Homo sapiens HDGFRP3 (Hepatoma-derived growth factor, related protein 3, isoform CRA_a)

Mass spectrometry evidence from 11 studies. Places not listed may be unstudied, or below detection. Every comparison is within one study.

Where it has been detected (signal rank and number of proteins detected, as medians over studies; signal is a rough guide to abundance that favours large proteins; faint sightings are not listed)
- prefrontal cortex — no. 510 of 1600 (1 study)
- bone marrow mesenchymal stem cells — no. 2500 of 7100 (1 study)
- neutrophils — no. 1500 of 2500 (1 study)
- osteosarcoma cells — no. 2800 of 7100 (1 study)
- K029A cells — no. 2800 of 6600 (1 study)
- giant cell tumor of bone cells — no. 3000 of 7000 (1 study)
- osteoblasts — no. 3300 of 7100 (1 study)
- coronary artery smooth muscle cells — no. 2500 of 3600 (2 studies, 2400 to 2600)
- T24 cells — no. 3300 of 5700 (1 study)
- SUM159PT cells — no. 3700 of 7200 (1 study)
- GSC456 glioblastoma stem cells — no. 3700 of 7000 (1 study)
- LM2 cells — no. 4500 of 7400 (1 study)

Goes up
- YRDC knockdown vs control knockdown, both in high threonine medium [human GSC456 glioblastoma stem cells]: 1.5x (n=4)

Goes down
- day 59 duct-like organoids vs day 13 pancreatic progenitors [pancreatic cells differentiated in vitro from human embryonic stem cell line HUES8]: 1.4x (n=3)